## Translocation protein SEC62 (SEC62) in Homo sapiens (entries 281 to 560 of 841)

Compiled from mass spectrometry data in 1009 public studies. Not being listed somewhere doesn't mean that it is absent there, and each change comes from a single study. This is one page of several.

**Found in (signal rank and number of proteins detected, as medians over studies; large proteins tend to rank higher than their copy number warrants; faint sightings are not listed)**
- BxPC-3 cells  #1600 of 3300 (3 studies)
- myotubes  #1700 of 3700 (2 studies, 1600 to 1700)
- ReN-derived astrocytes  #1300 of 2300 (1 study)
- sperm  #1900 of 5000 (4 studies, 1600 to 2100)
- H1299 cells  #2300 of 7300 (3 studies, 1700 to 4000)
- DKFZ-BT40 cells  #2100 of 5600 (1 study)
- jejunal enterocytes  #2100 of 6200 (1 study)
- neural stem cell spheroids  #1400 of 2600 (1 study)
- HPAF-II cells  #1700 of 3800 (2 studies)
- MCF10A cells  #2300 of 6800 (6 studies, 990 to 4200)
- AML cells  #2100 of 5800 (4 studies, 1100 to 2400)
- retinal pigment epithelium  #2300 of 7100 (1 study)
- AC16 cells (Homo sapiens with Severe acute respiratory syndrome coronavirus 2)  #1800 of 4400 (1 study)
- MOLM-13 cells  #2400 of 7600 (2 studies, 2300 to 2500)
- cytotrophoblast progenitor cells  #1500 of 2900 (1 study)
- differentiated neural progenitor cells  #2100 of 5900 (1 study)
- PL-21 cells  #2100 of 5700 (1 study)
- MCF-7 cells  #2200 of 6400 (19 studies, middle half 1600 to 2500)
- iPSC-derived neurons  #2100 of 5600 (4 studies, 1800 to 3200)
- SW1463 cells  #2600 of 8600 (1 study)
- LM2 cells  #2400 of 7400 (1 study)
- SKOV3-IP1 cells  #2200 of 6300 (1 study)
- Purkinje cells  #1600 of 3400 (1 study)
- SD-1 cells  #2100 of 5700 (1 study)
- iris  #1500 of 2800 (1 study)
- Capan-2 cells  #1700 of 3700 (2 studies, 1500 to 1900)
- LX-2 cells  #2400 of 7300 (2 studies, 1900 to 2900)
- OKF6/TERT1 cells  #1800 of 4100 (1 study)
- lymphoblastoid cells  #1700 of 3600 (2 studies, 1200 to 2200)
- coronary artery endothelial cells  #1800 of 3900 (2 studies, 1500 to 2000)
- iPSC-derived neuronal cells  #2500 of 7600 (1 study)
- monocyte-derived mature dendritic cells  #1800 of 3900 (1 study)
- U-87 MG cells  #2400 of 7400 (3 studies, 1600 to 2500)
- PLB-985 cells  #2200 of 5900 (1 study)
- high-grade glioma  #1900 of 4600 (1 study)
- macrophages  #1700 of 3600 (2 studies, 1100 to 2300)
- RD cells (Homo sapiens with Enterovirus A71)  #1500 of 2600 (1 study)
- TEX cells  #2300 of 6800 (1 study)
- monocyte-derived mature dendritic cells (Homo sapiens with Human alphaherpesvirus 1)  #1800 of 3900 (1 study)
- mobilized peripheral blood CD34+ cells  #2600 of 8300 (1 study)
- HK-2 cells  #1900 of 4600 (2 studies, 1900 to 2000)
- subcutaneous adipose tissue  #1800 of 3900 (2 studies, 1500 to 2100)
- T24 cells  #2200 of 5700 (3 studies, 1400 to 2300)
- ovarian carcinoma  #1900 of 4400 (1 study)
- EBC-1 cells  #2400 of 7100 (1 study)
- HaCaT cells  #2600 of 8400 (3 studies, 1500 to 2900)
- HEK293 cells  #2400 of 6800 (37 studies, middle half 1900 to 3000)
- RMG-1 cells  #1500 of 2500 (1 study)
- HPAC cells  #2300 of 6100 (1 study)
- colon  #1900 of 4400 (3 studies, 1400 to 2200)
- NB1 cells  #2600 of 8300 (2 studies, 2000 to 3300)
- platelets  #1700 of 3500 (5 studies, 550 to 2000)
- enteroids  #2300 of 6300 (1 study)
- AMO-1 cells  #1800 of 3900 (2 studies, 1700 to 1900)
- cultured cancer cells  #2700 of 8300 (1 study)
- esophagus  #2300 of 5900 (2 studies, 1900 to 2600)
- A549-ACE2 cells (Homo sapiens with Severe acute respiratory syndrome-related coronavirus)  #2200 of 5700 (1 study)
- monocytes  #1600 of 3000 (3 studies, 1500 to 1700)
- U2OS cells  #2400 of 6600 (13 studies, middle half 1800 to 3000)
- AC16 cells  #2400 of 6500 (2 studies, 2300 to 2500)
- mature monocyte-derived dendritic cells (Homo sapiens with human herpesvirus 1)  #1800 of 3800 (1 study)
- bronchial epithelial cells  #1800 of 3700 (3 studies, 810 to 2300)
- CD4+CCR6+ T cells  #2100 of 5000 (1 study)
- IGROV1 cells  #2100 of 5200 (1 study)
- fibroblasts  #2200 of 5700 (6 studies, 1300 to 3400)
- MM6 cells  #2300 of 5900 (1 study)
- cerebral cortex  #2200 of 5500 (4 studies, 1900 to 2600)
- iPSC-derived cardiomyocytes  #2400 of 6300 (4 studies, 1600 to 2800)
- CD4+ T cells  #2600 of 7700 (2 studies, 1200 to 4000)
- skin mast cells  #1600 of 2900 (1 study)
- entorhinal cortex  #2100 of 4800 (1 study)
- A549-ACE2 cells  #2200 of 5700 (3 studies, 1400 to 3100)
- SQ20B cells  #1700 of 3200 (1 study)
- hepatocytes  #2000 of 4300 (6 studies, 1100 to 2400)
- 451Lu cells  #1900 of 4000 (1 study)
- NB4 cells  #2100 of 4900 (2 studies, 1900 to 2300)
- JSQ-3 cells  #1700 of 3300 (1 study)
- renal proximal tubular epithelial cells  #2600 of 7500 (1 study)
- cerebral organoids  #2300 of 6100 (6 studies, 1100 to 3900)
- U1 cells (Homo sapiens with Human immunodeficiency virus 1)  #2400 of 6400 (1 study)
- UPMM3 cells  #1700 of 3200 (1 study)
- GAMG cells  #2500 of 7000 (2 studies, 2300 to 2700)
- BT12 cells  #1500 of 2400 (1 study)
- mature monocyte-derived dendritic cells  #1900 of 3800 (1 study)
- Tig120 fibroblasts  #1800 of 3500 (1 study)
- renal proximal tubular epithelial cells (Homo sapiens with BK polyomavirus)  #2600 of 7500 (1 study)
- intracellular in epithelial cells (Pseudomonas aeruginosa with Homo sapiens)  #2000 of 4200 (1 study)
- MEL202 R625G-DEG cells  #2700 of 7900 (1 study)
- Ewing sarcoma xenograft tumors (Homo sapiens with Mus musculus)  #2300 of 5600 (1 study)
- brainstem  #1900 of 4000 (1 study)
- adipocytes  #1900 of 3700 (2 studies, 1700 to 2000)
- MAST109 cells  #2900 of 8700 (1 study)
- ascending colon  #1500 of 2300 (1 study)
- CD34+ hematopoietic stem/progenitor cells  #2600 of 7000 (1 study)
- UM-UC-3 cells  #2200 of 5200 (1 study)
- internal thoracic artery endothelial cells  #1700 of 3000 (1 study)
- OCI-AML3 cells  #2200 of 5200 (2 studies, 1400 to 3000)
- embryonic stem cells  #2600 of 7200 (5 studies, 1500 to 3000)
- monocyte-derived mature dendritic cells (Homo sapiens with Human alphaherpesvirus 2)  #1900 of 3900 (1 study)
- adipose tissue mast cells  #1700 of 3000 (1 study)
- cortical organoids  #2200 of 4900 (3 studies, 1500 to 2900)
- liver  #2200 of 4900 (13 studies, middle half 1900 to 2500)
- foreskin fibroblasts  #2200 of 5100 (2 studies, 1200 to 3200)
- PNT1A cells  #2300 of 5300 (1 study)
- exocrine pancreas parenchyma  #1500 of 2500 (1 study)
- Hep3B2.1-7 cells  #2500 of 6600 (1 study)
- CuFi-5 cells  #1900 of 3700 (1 study)
- QBI-293 cells  #2600 of 7000 (1 study)
- U937 cells  #2400 of 5800 (5 studies, 1100 to 2900)
- CA1 region of hippocampus  #2300 of 5300 (1 study)
- KM12C cells  #2600 of 6800 (1 study)
- glioblastoma primary cells  #1800 of 3200 (1 study)
- cerebellum  #1900 of 3700 (2 studies, 1700 to 2200)
- HCT116 cells  #2500 of 6300 (18 studies, middle half 2000 to 2800)
- Caco-2 cells (Homo sapiens with Severe acute respiratory syndrome coronavirus 2)  #2300 of 5100 (4 studies, 2000 to 2700)
- monocytes (Homo sapiens with Zika virus)  #1700 of 2800 (1 study)
- BJ-5ta cells  #2500 of 6400 (1 study)
- cancer cell lines  #2600 of 6900 (2 studies, 1800 to 3500)
- Flp-In T-REx 293 cells  #2900 of 8300 (1 study)
- stem cell-derived cardiomyocyte aggregates  #2000 of 4000 (1 study)
- muscle-tendon tissue  #1800 of 3000 (1 study)
- ovarian tumor  #2700 of 7300 (3 studies, 2400 to 2800)
- 22Rv1 cells  #2300 of 5200 (5 studies, 2000 to 2900)
- THP-1 cells (Homo sapiens with Semliki Forest virus)  #2300 of 4900 (1 study)
- UPMM2 cells  #1800 of 3000 (1 study)
- Jurkat cells  #2700 of 6800 (11 studies, middle half 2400 to 4000)
- olfactory bulb  #1900 of 3300 (1 study)
- HPNE cells  #2300 of 4900 (1 study)
- 1321N1 cells  #3300 of 11000 (1 study)
- cultured breast cell line  #2700 of 6900 (1 study)
- urothelial tumoroids  #2000 of 3800 (1 study)
- trophoblast stem cells  #2300 of 5200 (2 studies, 1900 to 2700)
- SKM-1 cells  #2500 of 6000 (1 study)
- sonicate fluid  #1700 of 2700 (1 study)
- Merkel cell carcinoma xenograft tumor (Homo sapiens with Mus musculus)  #3300 of 11000 (1 study)
- skin organoid epidermis  #2700 of 7100 (1 study)
- SiHa cells (Homo sapiens with Human papillomavirus type 16)  #2000 of 3900 (1 study)
- neuroepithelial stem cells  #1800 of 3200 (1 study)
- kidney cortex  #2500 of 6200 (1 study)
- articular chondrocytes  #2800 of 7200 (1 study)
- hippocampus  #2200 of 4700 (2 studies, 1800 to 2600)
- SCC61 cells  #1900 of 3300 (1 study)
- SK-N-SH cells  #1900 of 3300 (1 study)
- U251 cells  #2400 of 5400 (3 studies, 1300 to 3400)
- iPSC-derived myoblasts  #2500 of 5700 (1 study)
- urothelial tumor cells  #2000 of 3700 (1 study)
- AGS cells  #2600 of 6500 (2 studies, 2400 to 2800)
- JeKo-1 cells  #2400 of 5500 (1 study)
- colon mucosa  #2200 of 4600 (2 studies, 1700 to 2800)
- glioblastoma stem cells  #1600 of 2500 (1 study)
- LM3 cells  #2400 of 5300 (1 study)
- HEK293T cells (Homo sapiens with Severe acute respiratory syndrome coronavirus 2)  #2400 of 5200 (1 study)
- brown adipocytes  #1800 of 3100 (1 study)
- A549-ACE2 cells (Homo sapiens with Severe acute respiratory syndrome coronavirus 2)  #2500 of 5700 (3 studies, 1900 to 3100)
- HMC3 cells  #3000 of 8100 (2 studies, 1200 to 4700)
- ML-2 cells  #2500 of 5800 (1 study)
- SW480 cells  #2700 of 6700 (8 studies, middle half 1700 to 3100)
- ME-1 cells  #2500 of 5800 (1 study)
- olfactory mucosa  #1900 of 3300 (1 study)
- HFFF-TERT fibroblasts  #2800 of 6900 (2 studies, 2400 to 3200)
- SK-BR-3 cells  #2500 of 5700 (2 studies, 2000 to 3000)
- ES-2 cells  #2300 of 4800 (1 study)
- hepatocyte spheroids  #2000 of 3700 (1 study)
- SUM159PT cells  #2500 of 5600 (3 studies, 1600 to 3700)
- A375 cells  #2600 of 6000 (10 studies, middle half 2100 to 3400)
- nasal epithelium ALI culture  #2200 of 4300 (1 study)
- umbilical vein endothelial cells  #2500 of 5400 (5 studies, 920 to 4100)
- T-REx-293 cells  #2800 of 7100 (2 studies, 2100 to 3600)
- LNCaP cells  #2600 of 6100 (6 studies, 1600 to 4700)
- bronchial epithelial cells (Homo sapiens with Severe acute respiratory syndrome-related coronavirus)  #2500 of 5400 (1 study)
- CD34+ bone marrow cells  #2200 of 4100 (1 study)
- HEK293T cells  #2600 of 5800 (24 studies, middle half 1700 to 3100)
- HFFF-TERT fibroblasts (Homo sapiens with Vaccinia virus)  #2800 of 6900 (2 studies, 2200 to 3500)
- T cells  #2300 of 4400 (5 studies, 1300 to 2800)
- NCI-H1568 cells  #2900 of 7200 (1 study)
- fibroblasts (Homo sapiens with Human betaherpesvirus 5)  #2800 of 6900 (1 study)
- SUIT-2 cells  #1700 of 2500 (1 study)
- MEG-01 cells  #2900 of 7300 (2 studies, 2400 to 3400)
- HEL92.1.7 cells  #2600 of 5800 (1 study)
- endothelial cells  #2300 of 4300 (1 study)
- VL-17A cells  #2700 of 6100 (1 study)
- HGEK-16 gingival keratinocytes (Homo sapiens with Aggregatibacter actinomycetemcomitans)  #2000 of 3300 (1 study)
- giant cell tumor of bone cells  #2900 of 7000 (1 study)
- bronchial epithelial cells (Homo sapiens with Severe acute respiratory syndrome coronavirus 2)  #2500 of 5400 (1 study)
- melanoma  #3000 of 7300 (3 studies, 2400 to 3400)
- pancreatic stroma  #2500 of 5300 (1 study)
- acute myeloid leukemia cells  #2300 of 4300 (1 study)
- ileum  #2100 of 3500 (1 study)
- nasal epithelium ALI culture (Homo sapiens with Severe acute respiratory syndrome coronavirus 2)  #2300 of 4300 (1 study)
- nasal mucosa  #2200 of 4000 (1 study)
- neutrophils  #2200 of 3900 (2 studies, 1900 to 2500)
- brain  #2400 of 4900 (2 studies, 1500 to 3400)
- pancreatic cancer cell lines  #2100 of 3500 (1 study)
- left ventricle  #2800 of 6100 (2 studies, 2300 to 3200)
- mature monocyte-derived dendritic cells (Homo sapiens with human herpesvirus 2)  #2200 of 3800 (1 study)
- blood neutrophils  #2200 of 4000 (8 studies, middle half 2000 to 2300)
- SeAx cells  #2100 of 3500 (1 study)
- KG-1a cells  #2700 of 6000 (1 study)
- stem cell-derived cerebral organoids  #2600 of 5600 (1 study)
- A549 cells (Homo sapiens with Influenza B virus)  #2600 of 5300 (1 study)
- AML blasts  #2700 of 5800 (2 studies, 2300 to 3000)
- HepAD38 cells  #2400 of 4400 (1 study)
- WaGa cells (Homo sapiens with Merkel cell polyomavirus)  #2200 of 4000 (1 study)
- alveolar type 2 epithelial cells  #1800 of 2600 (1 study)
- EOL-1 cells  #2700 of 5900 (1 study)
- patient-derived tumoroids  #2900 of 6600 (1 study)
- urothelial cells  #3100 of 7500 (1 study)
- HCT-15 cells  #2700 of 5900 (2 studies, 2000 to 3500)
- colon cancer cells  #2800 of 6100 (1 study)
- SET-2 cells  #2700 of 5900 (1 study)
- LNCaP AI cells  #2900 of 6700 (1 study)
- iPSC-derived macrophages  #2400 of 4500 (4 studies, 1200 to 4600)
- OCI-Ly1 cells  #3200 of 7900 (1 study)
- TIG-3 cells  #2900 of 6700 (1 study)
- tumor pericytes  #2700 of 5600 (1 study)
- NCI-H292 cells  #2800 of 6000 (1 study)
- T2 cells  #2500 of 4700 (1 study)
- HCCLM3 cells  #2800 of 5800 (1 study)
- imBMEP-A cells  #2100 of 3500 (1 study)
- heart  #2100 of 3500 (2 studies, 1700 to 2600)
- skin tumor  #2900 of 6500 (1 study)
- pancreatic stellate cells  #2400 of 4200 (1 study)
- frontal lobe  #2000 of 3000 (1 study)
- SW620 cells  #3000 of 6800 (3 studies, 2600 to 3100)
- urothelial cells (Homo sapiens with BK polyomavirus)  #3200 of 7500 (1 study)
- SNU-423 cells  #3000 of 6600 (1 study)
- Caco-2 cells  #2600 of 5200 (3 studies, 2000 to 3200)
- trophectoderm-like cells  #3400 of 8600 (1 study)
- OCI-AML5 cells  #2800 of 5900 (1 study)
- lymphoma cell lines  #3500 of 9100 (1 study)
- GP2d cells  #2900 of 6200 (1 study)
- SK-MEL-239 cells  #2500 of 4700 (1 study)
- iPS cells  #2400 of 4300 (3 studies, 2200 to 2900)
- AsPC-1 cells  #3000 of 6700 (1 study)
- KG-1 cells  #2900 of 6000 (1 study)
- MelJuSo cells  #2600 of 5000 (2 studies, 2100 to 3200)
- induced pluripotent stem cells  #3300 of 7700 (13 studies, middle half 1600 to 4300)
- differentiated neurons  #2100 of 3200 (1 study)
- 92-1 cells  #2000 of 2900 (1 study)
- SK-N-BE(2) cells (Homo sapiens with Human alphaherpesvirus 3)  #2800 of 5600 (1 study)
- breast tumor  #2600 of 4600 (3 studies, 2000 to 2700)
- aortic smooth muscle cells  #2700 of 5300 (1 study)
- H4 neuroglioma cells  #2200 of 3500 (1 study)
- SK-N-SH cells (Homo sapiens with Japanese encephalitis virus)  #2100 of 3200 (1 study)
- liver metastasis  #3200 of 7000 (1 study)
- prostate tumor orthograft (Homo sapiens with Mus musculus)  #2100 of 3000 (1 study)
- NCI-H660 cells  #3700 of 9500 (1 study)
- brainstem organoids  #2100 of 3000 (1 study)
- induced regulatory T cells  #2200 of 3500 (1 study)
- EA.hy926 cells  #3400 of 7900 (2 studies, 3200 to 3600)
- A549-hACE2 cells (Homo sapiens with Severe acute respiratory syndrome coronavirus 2)  #3200 of 6700 (1 study)
- OVCAR-8 cells  #3100 of 6300 (2 studies, 2300 to 3800)
- colorectal tumor  #2500 of 4000 (3 studies, 1700 to 2800)
- hESC-derived organoids  #3300 of 7200 (1 study)
- activated CD4+ T cells  #2300 of 3400 (1 study)
- low-density neutrophils  #2200 of 3200 (1 study)
- transplanted colon organoids  #3200 of 6700 (1 study)
- HGEK-16 gingival keratinocytes (Homo sapiens with Aggregatibacter aphrophilus)  #2200 of 3300 (1 study)
- meibomian gland carcinoma cells  #2400 of 3800 (1 study)
- SK-N-SH cells (Homo sapiens with West Nile virus)  #2200 of 3200 (1 study)
- white matter  #2800 of 5200 (2 studies, 1500 to 4200)
- osteosarcoma cells  #3300 of 7100 (1 study)
- fibroblasts (Homo sapiens with Murine respirovirus)  #3400 of 7300 (1 study)
- cardiac fibroblasts  #2500 of 3900 (1 study)
- kidney organoids  #2600 of 4200 (1 study)
- glioma stem cells  #3600 of 8500 (2 studies, 3000 to 4300)
- NLF cells  #2400 of 3600 (1 study)
- NT2-D1 cells  #2800 of 4800 (1 study)
- kidney  #2700 of 4500 (3 studies, 2000 to 3900)
- temporal cortex  #2800 of 4800 (2 studies, 2600 to 2900)
- stratum corneum  #2400 of 3500 (1 study)
- LS180 cells  #4200 of 11000 (1 study)
- testis  #3000 of 5700 (1 study)
- A549-hACE2 cells  #3300 of 6700 (1 study)
- SW480 and SW620 cells  #2400 of 3700 (1 study)
- right atrium  #2900 of 5200 (2 studies, 2700 to 3100)
- cardiac organoids  #2300 of 3400 (1 study)
- JJN-3 cells  #3700 of 8400 (1 study)
- naive T cells  #3000 of 5400 (1 study)
- thyroid gland  #2600 of 4000 (1 study)